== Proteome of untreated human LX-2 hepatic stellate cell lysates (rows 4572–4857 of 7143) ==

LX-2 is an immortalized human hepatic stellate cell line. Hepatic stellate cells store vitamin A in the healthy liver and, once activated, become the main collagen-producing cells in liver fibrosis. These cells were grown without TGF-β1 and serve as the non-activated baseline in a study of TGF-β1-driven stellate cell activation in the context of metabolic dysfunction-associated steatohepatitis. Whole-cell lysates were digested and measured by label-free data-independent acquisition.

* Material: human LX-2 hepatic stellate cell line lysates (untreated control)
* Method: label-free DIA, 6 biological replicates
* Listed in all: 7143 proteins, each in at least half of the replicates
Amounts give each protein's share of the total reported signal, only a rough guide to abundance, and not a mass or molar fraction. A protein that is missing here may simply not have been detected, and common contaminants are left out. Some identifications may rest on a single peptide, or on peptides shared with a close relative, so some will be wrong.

4572. TTPAL, Alpha-tocopherol transfer protein-like — 20 ppm
4573. PSMC3IP, Homologous-pairing protein 2 homolog — 20 ppm, detected in 5 of 6
4574. AFG2A, ATPase family gene 2 protein homolog A — 20 ppm
4575. TMEM147, BOS complex subunit TMEM147 — 20 ppm
4576. KNSTRN, Small kinetochore-associated protein — 20 ppm
4577. GATB, Glutamyl-tRNA(Gln) amidotransferase subunit B, mitochondrial — 20 ppm
4578. SKP2, S-phase kinase-associated protein 2 — 20 ppm
4579. POLR1E, DNA-directed RNA polymerase I subunit RPA49 — 20 ppm
4580. MRPL55, Large ribosomal subunit protein mL55 — 20 ppm
4581. HIP1R, Huntingtin-interacting protein 1-related protein — 20 ppm
4582. CTCF, Transcriptional repressor CTCF — 20 ppm
4583. GON7, EKC/KEOPS complex subunit GON7 — 20 ppm
4584. HINT3, Adenosine 5'-monophosphoramidase HINT3 — 20 ppm
4585. ATXN3, Ataxin-3 — 20 ppm
4586. ATP13A3, Polyamine-transporting ATPase 13A3 — 20 ppm
4587. PIR, Pirin — 20 ppm
4588. ARMCX1, Armadillo repeat-containing X-linked protein 1 — 20 ppm
4589. CDC42EP3, Cdc42 effector protein 3 — 20 ppm
4590. ITPRID2, Protein ITPRID2 — 20 ppm
4591. TAF8, Transcription initiation factor TFIID subunit 8 — 20 ppm
4592. MINK1, Misshapen-like kinase 1 — 20 ppm
4593. LARP6, La-related protein 6 — 20 ppm
4594. TP53I11, Tumor protein p53-inducible protein 11 — 20 ppm
4595. ACBD7, Acyl-CoA-binding domain-containing protein 7 — 20 ppm
4596. BCAR3, Breast cancer anti-estrogen resistance protein 3 — 20 ppm
4597. TTC28, Tetratricopeptide repeat protein 28 — 20 ppm
4598. CROCC, Rootletin — 20 ppm, detected in 4 of 6
4599. MTFR1L, Mitochondrial fission regulator 1-like — 20 ppm
4600. GRK2, Beta-adrenergic receptor kinase 1 — 20 ppm
4601. GCC2, GRIP and coiled-coil domain-containing protein 2 — 20 ppm
4602. VEZT, Vezatin — 20 ppm
4603. MYADM, Myeloid-associated differentiation marker — 20 ppm
4604. SMARCAD1, SWI/SNF-related matrix-associated actin-dependent regulator of chromatin subfamily A containing DEAD/H box 1 — 20 ppm
4605. WDR7, WD repeat-containing protein 7 — 20 ppm
4606. TIMM22, Mitochondrial import inner membrane translocase subunit Tim22 — 20 ppm
4607. SETX, Probable helicase senataxin — 20 ppm
4608. LRRC8A, Volume-regulated anion channel subunit LRRC8A — 20 ppm
4609. TRIM21, E3 ubiquitin-protein ligase TRIM21 — 20 ppm
4610. KCNMA1, Calcium-activated potassium channel subunit alpha-1 — 20 ppm
4611. ITPR3, Inositol 1,4,5-trisphosphate-gated calcium channel ITPR3 — 20 ppm
4612. PAIP2, Polyadenylate-binding protein-interacting protein 2 — 20 ppm, detected in 5 of 6
4613. TAMM41, Phosphatidate cytidylyltransferase, mitochondrial — 20 ppm
4614. RMDN3, Regulator of microtubule dynamics protein 3 — 20 ppm
4615. ZDHHC3, Palmitoyltransferase ZDHHC3 — 20 ppm
4616. QRSL1, Glutamyl-tRNA(Gln) amidotransferase subunit A, mitochondrial — 20 ppm
4617. ZZEF1, Zinc finger ZZ-type and EF-hand domain-containing protein 1 — 20 ppm
4618. DOP1B, Protein DOP1B — 20 ppm
4619. GTF2E2, Transcription initiation factor IIE subunit beta — 20 ppm
4620. CRYL1, Lambda-crystallin homolog — 20 ppm
4621. KIAA1143, Uncharacterized protein KIAA1143 — 20 ppm
4622. BCL7B, B-cell CLL/lymphoma 7 protein family member B — 19 ppm
4623. NSRP1, Nuclear speckle splicing regulatory protein 1 — 19 ppm
4624. AVEN, Cell death regulator Aven — 19 ppm
4625. NOP10, H/ACA ribonucleoprotein complex subunit 3 — 19 ppm
4626. IFITM2, Interferon-induced transmembrane protein 2 — 19 ppm, detected in 5 of 6
4627. KRTCAP2, Dolichyl-diphosphooligosaccharide--protein glycosyltransferase subunit KCP2 — 19 ppm
4628. VPS26C, Vacuolar protein sorting-associated protein 26C — 19 ppm
4629. NUDT9, ADP-ribose pyrophosphatase, mitochondrial — 19 ppm, detected in 5 of 6
4630. PCF11, Pre-mRNA cleavage complex 2 protein Pcf11 — 19 ppm
4631. MED11, Mediator of RNA polymerase II transcription subunit 11 — 19 ppm, detected in 5 of 6
4632. RALGAPB, Ral GTPase-activating protein subunit beta — 19 ppm
4633. SPRYD7, SPRY domain-containing protein 7 — 19 ppm
4634. CLGN, Calmegin — 19 ppm
4635. DOCK5, Dedicator of cytokinesis protein 5 — 19 ppm
4636. FANCD2, Fanconi anemia group D2 protein — 19 ppm
4637. MRPL28, Large ribosomal subunit protein bL28m — 19 ppm
4638. RMND1, Required for meiotic nuclear division protein 1 homolog — 19 ppm
4639. STK39, STE20/SPS1-related proline-alanine-rich protein kinase — 19 ppm
4640. PI4KB, Phosphatidylinositol 4-kinase beta — 19 ppm
4641. CHEK1, Serine/threonine-protein kinase Chk1 — 19 ppm
4642. KIF3A, Kinesin-like protein KIF3A — 19 ppm
4643. NR1I3, Nuclear receptor subfamily 1 group I member 3 — 19 ppm
4644. UNK, RING finger protein unkempt homolog — 19 ppm
4645. PDPK1, 3-phosphoinositide-dependent protein kinase 1 — 19 ppm
4646. F8A1, 40-kDa huntingtin-associated protein — 19 ppm
4647. CARD19, Caspase recruitment domain-containing protein 19 — 19 ppm
4648. ITSN2, Intersectin-2 — 19 ppm
4649. STARD3NL, STARD3 N-terminal-like protein — 19 ppm
4650. CHUK, Inhibitor of nuclear factor kappa-B kinase subunit alpha — 19 ppm
4651. ZFP36L1, mRNA decay activator protein ZFP36L1 — 19 ppm
4652. CALB2, Calretinin — 19 ppm
4653. ZNF217, Zinc finger protein 217 — 19 ppm
4654. BRD3, Bromodomain-containing protein 3 — 19 ppm
4655. TOR2A, Torsin-2A — 19 ppm
4656. PRR11, Proline-rich protein 11 — 19 ppm
4657. RUNX1, Runt-related transcription factor 1 — 19 ppm
4658. UTP18, U3 small nucleolar RNA-associated protein 18 homolog — 19 ppm
4659. B3GLCT, Beta-1,3-glucosyltransferase — 19 ppm
4660. DHX8, ATP-dependent RNA helicase DHX8 — 19 ppm
4661. ANAPC16, Anaphase-promoting complex subunit 16 — 19 ppm, detected in 5 of 6
4662. LRSAM1, E3 ubiquitin-protein ligase LRSAM1 — 19 ppm
4663. NUP210, Nuclear pore membrane glycoprotein 210 — 19 ppm
4664. POGLUT2, Protein O-glucosyltransferase 2 — 19 ppm
4665. CPSF2, Cleavage and polyadenylation specificity factor subunit 2 — 19 ppm
4666. TDRKH, Tudor and KH domain-containing protein — 19 ppm
4667. MED25, Mediator of RNA polymerase II transcription subunit 25 — 19 ppm
4668. RTL8A, Retrotransposon Gag-like protein 8A — 19 ppm
4669. DYM, Dymeclin — 19 ppm
4670. MRPL48, Large ribosomal subunit protein mL48 — 19 ppm
4671. KCTD5, BTB/POZ domain-containing protein KCTD5 — 19 ppm
4672. SVIP, Small VCP/p97-interacting protein — 19 ppm
4673. EMP3, Epithelial membrane protein 3 — 19 ppm
4674. AGAP3, Arf-GAP with GTPase, ANK repeat and PH domain-containing protein 3 — 19 ppm
4675. PACC1, Proton-activated chloride channel — 19 ppm
4676. NAA30, N-alpha-acetyltransferase 30 — 19 ppm
4677. RRP12, RRP12-like protein — 19 ppm
4678. XXYLT1, Xyloside xylosyltransferase 1 — 19 ppm, detected in 5 of 6
4679. NRF1, Nuclear respiratory factor 1 — 19 ppm
4680. MTIF2, Translation initiation factor IF-2, mitochondrial — 19 ppm
4681. GGA1, ADP-ribosylation factor-binding protein GGA1 — 19 ppm
4682. FOXJ3, Forkhead box protein J3 — 19 ppm
4683. CASP8, Caspase-8 — 19 ppm
4684. POLR1G, DNA-directed RNA polymerase I subunit RPA34 — 19 ppm
4685. SMARCD1, SWI/SNF-related matrix-associated actin-dependent regulator of chromatin subfamily D member 1 — 19 ppm
4686. KLHL22, Kelch-like protein 22 — 19 ppm
4687. DDR2, Discoidin domain-containing receptor 2 — 19 ppm
4688. SIGMAR1, Sigma non-opioid intracellular receptor 1 — 19 ppm
4689. COL5A2, Collagen alpha-2(V) chain — 19 ppm
4690. SLC7A6OS, Probable RNA polymerase II nuclear localization protein SLC7A6OS — 19 ppm
4691. GLI2, Zinc finger protein GLI2 — 19 ppm
4692. INO80C, INO80 complex subunit C — 19 ppm
4693. BCR, Breakpoint cluster region protein — 19 ppm
4694. ITGA4, Integrin alpha-4 — 19 ppm, detected in 5 of 6
4695. FBXL20, F-box/LRR-repeat protein 20 — 19 ppm
4696. SLC35F6, Solute carrier family 35 member F6 — 19 ppm
4697. NOC2L, Nucleolar complex protein 2 homolog — 19 ppm
4698. FLAD1, FAD synthase — 19 ppm
4699. ACD, Adrenocortical dysplasia protein homolog — 19 ppm, detected in 5 of 6
4700. K7EQG2, Uncharacterized protein — 19 ppm
4701. BBX, HMG box transcription factor BBX — 19 ppm
4702. CNOT11, CCR4-NOT transcription complex subunit 11 — 19 ppm
4703. MTHFS, 5-formyltetrahydrofolate cyclo-ligase — 19 ppm
4704. CYFIP2, Cytoplasmic FMR1-interacting protein 2 — 19 ppm
4705. DPY19L1, Protein C-mannosyl-transferase DPY19L1 — 19 ppm
4706. RFX5, DNA-binding protein RFX5 — 19 ppm
4707. HAUS1, HAUS augmin-like complex subunit 1 — 19 ppm
4708. YPEL5, Protein yippee-like 5 — 19 ppm
4709. PDCD1LG2, Programmed cell death 1 ligand 2 — 19 ppm
4710. JUNB, Transcription factor JunB — 19 ppm, detected in 5 of 6
4711. CDC42EP2, Cdc42 effector protein 2 — 19 ppm
4712. OBSL1, Obscurin-like protein 1 — 18 ppm
4713. GABARAPL2, Gamma-aminobutyric acid receptor-associated protein-like 2 — 18 ppm
4714. LYRM2, LYR motif-containing protein 2 — 18 ppm
4715. CCDC86, Coiled-coil domain-containing protein 86 — 18 ppm
4716. IL17RA, Interleukin-17 receptor A — 18 ppm
4717. ELP4, Elongator complex protein 4 — 18 ppm
4718. DCTD, Deoxycytidylate deaminase — 18 ppm
4719. WASHC3, WASH complex subunit 3 — 18 ppm
4720. TEAD3, Transcriptional enhancer factor TEF-5 — 18 ppm
4721. CCDC71, Coiled-coil domain-containing protein 71 — 18 ppm
4722. TPX2, Targeting protein for Xklp2 — 18 ppm
4723. WDFY3, WD repeat and FYVE domain-containing protein 3 — 18 ppm
4724. SHFL, Shiftless antiviral inhibitor of ribosomal frameshifting protein — 18 ppm
4725. TNFAIP8, Tumor necrosis factor alpha-induced protein 8 — 18 ppm
4726. GFER, FAD-linked sulfhydryl oxidase ALR — 18 ppm
4727. NIPA1, Magnesium transporter NIPA1 — 18 ppm
4728. PHACTR4, Phosphatase and actin regulator 4 — 18 ppm
4729. YJU2, Splicing factor YJU2 — 18 ppm
4730. SEC22A, Vesicle-trafficking protein SEC22a — 18 ppm
4731. CUX1, Homeobox protein cut-like 1 — 18 ppm
4732. EPB41L5, Band 4.1-like protein 5 — 18 ppm
4733. COX7A2L, Cytochrome c oxidase subunit 7A2-like, mitochondrial — 18 ppm
4734. TAF5, Transcription initiation factor TFIID subunit 5 — 18 ppm
4735. WIPF1, WAS/WASL-interacting protein family member 1 — 18 ppm
4736. OPA3, Optic atrophy 3 protein — 18 ppm
4737. DECR2, Peroxisomal 2,4-dienoyl-CoA reductase [(3E)-enoyl-CoA-producing] — 18 ppm
4738. NAT10, RNA cytidine acetyltransferase — 18 ppm
4739. CMTM6, CKLF-like MARVEL transmembrane domain-containing protein 6 — 18 ppm
4740. ISOC2, Isochorismatase domain-containing protein 2 — 18 ppm
4741. C19orf53, Leydig cell tumor 10 kDa protein homolog — 18 ppm
4742. INTS7, Integrator complex subunit 7 — 18 ppm
4743. NAF1, H/ACA ribonucleoprotein complex non-core subunit NAF1 — 18 ppm
4744. SP1, Transcription factor Sp1 — 18 ppm
4745. OLFML2A, Olfactomedin-like protein 2A — 18 ppm, detected in 5 of 6
4746. MIPEP, Mitochondrial intermediate peptidase — 18 ppm
4747. NTRK3, NT-3 growth factor receptor — 18 ppm
4748. MAPKAP1, Target of rapamycin complex 2 subunit MAPKAP1 — 18 ppm
4749. MDN1, Midasin — 18 ppm
4750. DDX41, Probable ATP-dependent RNA helicase DDX41 — 18 ppm
4751. ERCC6, DNA excision repair protein ERCC-6 — 18 ppm
4752. EIF4ENIF1, Eukaryotic translation initiation factor 4E transporter — 18 ppm
4753. SLC4A2, Anion exchange protein 2 — 18 ppm
4754. SDHD, Succinate dehydrogenase [ubiquinone] cytochrome b small subunit, mitochondrial — 18 ppm
4755. PIAS2, E3 SUMO-protein ligase PIAS2 — 18 ppm
4756. DTD2, D-aminoacyl-tRNA deacylase 2 — 18 ppm
4757. RCC1L, RCC1-like G exchanging factor-like protein — 18 ppm
4758. TMEM192, Transmembrane protein 192 — 18 ppm
4759. COL18A1, Collagen alpha-1(XVIII) chain — 18 ppm
4760. POLE, DNA polymerase epsilon catalytic subunit A — 18 ppm
4761. JUND, Transcription factor JunD — 18 ppm
4762. PLAT, Tissue-type plasminogen activator — 18 ppm
4763. TXNIP, Thioredoxin-interacting protein — 18 ppm
4764. NIN, Ninein — 18 ppm
4765. PPP3CC, Serine/threonine-protein phosphatase 2B catalytic subunit gamma isoform — 18 ppm
4766. DCP1A, mRNA-decapping enzyme 1A — 18 ppm
4767. DCBLD1, Discoidin, CUB and LCCL domain-containing protein 1 — 18 ppm
4768. THOC1, THO complex subunit 1 — 18 ppm
4769. INPP5K, Inositol polyphosphate 5-phosphatase K — 18 ppm
4770. TMEM38B, Trimeric intracellular cation channel type B — 18 ppm
4771. GNB1L, Guanine nucleotide-binding protein subunit beta-like protein 1 — 18 ppm
4772. NKTR, NK-tumor recognition protein — 18 ppm
4773. SLC12A4, Solute carrier family 12 member 4 — 18 ppm
4774. IGFBP5, Insulin-like growth factor-binding protein 5 — 18 ppm, detected in 5 of 6
4775. EEF1AKMT1, EEF1A lysine methyltransferase 1 — 18 ppm, detected in 5 of 6
4776. GEMIN6, Gem-associated protein 6 — 18 ppm
4777. NAXD, ATP-dependent (S)-NAD(P)H-hydrate dehydratase — 18 ppm
4778. FAT1, Protocadherin Fat 1 — 18 ppm, detected in 5 of 6
4779. ATM, Serine-protein kinase ATM — 18 ppm
4780. NCBP3, Nuclear cap-binding protein subunit 3 — 18 ppm
4781. RABGAP1L, Rab GTPase-activating protein 1-like — 18 ppm
4782. PPIG, Peptidyl-prolyl cis-trans isomerase G — 18 ppm
4783. CHD6, Chromodomain-helicase-DNA-binding protein 6 — 18 ppm
4784. PLPP1, Phospholipid phosphatase 1 — 18 ppm
4785. RMI2, RecQ-mediated genome instability protein 2 — 18 ppm
4786. ANKS1A, Ankyrin repeat and SAM domain-containing protein 1A — 18 ppm
4787. MAP7D3, MAP7 domain-containing protein 3 — 18 ppm
4788. RNF113A, E3 ubiquitin-protein ligase RNF113A — 18 ppm, detected in 5 of 6
4789. S100A9, Protein S100-A9 — 18 ppm, detected in 5 of 6
4790. FTSJ1, tRNA (cytidine(32)/guanosine(34)-2'-O)-methyltransferase — 18 ppm
4791. MMTAG2, Multiple myeloma tumor-associated protein 2 — 18 ppm
4792. PALS1, Protein PALS1 — 18 ppm
4793. PTPN9, Tyrosine-protein phosphatase non-receptor type 9 — 18 ppm
4794. EXTL2, Exostosin-like 2 — 18 ppm
4795. WRAP53, Telomerase Cajal body protein 1 — 18 ppm
4796. CHAF1B, Chromatin assembly factor 1 subunit B — 18 ppm
4797. WDR37, WD repeat-containing protein 37 — 18 ppm
4798. MRPS10, Small ribosomal subunit protein uS10m — 18 ppm, detected in 5 of 6
4799. BOLA3, BolA-like protein 3 — 18 ppm, detected in 5 of 6
4800. UBE2B, Ubiquitin-conjugating enzyme E2 B — 18 ppm
4801. KHNYN, Protein KHNYN — 18 ppm
4802. ZNF703, Zinc finger protein 703 — 18 ppm
4803. IRAK1, Interleukin-1 receptor-associated kinase 1 — 18 ppm
4804. ALKBH4, Alpha-ketoglutarate-dependent dioxygenase alkB homolog 4 — 18 ppm
4805. EIF1AD, Probable RNA-binding protein EIF1AD — 18 ppm
4806. RAD51D, DNA repair protein RAD51 homolog 4 — 18 ppm
4807. PCM1, Pericentriolar material 1 protein — 18 ppm
4808. LACTB2, Endoribonuclease LACTB2 — 18 ppm
4809. CD320, CD320 antigen — 18 ppm
4810. DOK1, Docking protein 1 — 18 ppm
4811. CTU1, Cytoplasmic tRNA 2-thiolation protein 1 — 18 ppm
4812. KIF20A, Kinesin-like protein KIF20A — 18 ppm
4813. PRMT3, Protein arginine N-methyltransferase 3 — 18 ppm
4814. MRPS33, Small ribosomal subunit protein mS33 — 18 ppm
4815. RTTN, Rotatin — 17 ppm
4816. APOL3, Apolipoprotein L3 — 17 ppm
4817. EOGT, EGF domain-specific O-linked N-acetylglucosamine transferase — 17 ppm
4818. OTUD6B, Deubiquitinase OTUD6B — 17 ppm, detected in 5 of 6
4819. SKA1, SKA complex subunit 1 — 17 ppm
4820. C1orf52, UPF0690 protein C1orf52 — 17 ppm
4821. EMC10, ER membrane protein complex subunit 10 — 17 ppm
4822. CDK17, Cyclin-dependent kinase 17 — 17 ppm
4823. SAC3D1, SAC3 domain-containing protein 1 — 17 ppm
4824. SIRT2, NAD-dependent protein deacetylase sirtuin-2 — 17 ppm
4825. LRRK1, Leucine-rich repeat serine/threonine-protein kinase 1 — 17 ppm
4826. CENPT, Centromere protein T — 17 ppm, detected in 5 of 6
4827. OSBPL1A, Oxysterol-binding protein-related protein 1 — 17 ppm
4828. CCDC92, Coiled-coil domain-containing protein 92 — 17 ppm
4829. CNOT8, CCR4-NOT transcription complex subunit 8 — 17 ppm
4830. DENND4C, DENN domain-containing protein 4C — 17 ppm
4831. RAP2A, Ras-related protein Rap-2a — 17 ppm
4832. EIF2D, Eukaryotic translation initiation factor 2D — 17 ppm
4833. SHARPIN, Sharpin — 17 ppm
4834. NMNAT1, Nicotinamide/nicotinic acid mononucleotide adenylyltransferase 1 — 17 ppm
4835. TRAPPC10, Trafficking protein particle complex subunit 10 — 17 ppm
4836. TMEM256, Transmembrane protein 256 — 17 ppm
4837. URI1, Unconventional prefoldin RPB5 interactor 1 — 17 ppm, detected in 5 of 6
4838. SLC35E1, Solute carrier family 35 member E1 — 17 ppm
4839. AGO3, Protein argonaute-3 — 17 ppm
4840. RNF126, E3 ubiquitin-protein ligase RNF126 — 17 ppm
4841. C2orf49, Ashwin — 17 ppm
4842. ALG6, Dolichyl pyrophosphate Man9GlcNAc2 alpha-1,3-glucosyltransferase — 17 ppm
4843. MAP4K3, Mitogen-activated protein kinase kinase kinase kinase 3 — 17 ppm
4844. WDR45B, WD repeat domain phosphoinositide-interacting protein 3 — 17 ppm
4845. TMA16, Translation machinery-associated protein 16 — 17 ppm
4846. BYSL, Bystin — 17 ppm
4847. GPATCH11, G patch domain-containing protein 11 — 17 ppm
4848. POGLUT1, Protein O-glucosyltransferase 1 — 17 ppm
4849. PRKRIP1, PRKR-interacting protein 1 — 17 ppm, detected in 5 of 6
4850. ARRDC1, Arrestin domain-containing protein 1 — 17 ppm
4851. FAM210A, Protein FAM210A — 17 ppm
4852. MALT1, Mucosa-associated lymphoid tissue lymphoma translocation protein 1 — 17 ppm
4853. BTD, Biotinidase — 17 ppm
4854. SLTM, SAFB-like transcription modulator — 17 ppm
4855. RPP14, Ribonuclease P protein subunit p14 — 17 ppm
4856. TMEM126B, Complex I assembly factor TMEM126B, mitochondrial — 17 ppm
4857. CDKN2C, Cyclin-dependent kinase 4 inhibitor C — 17 ppm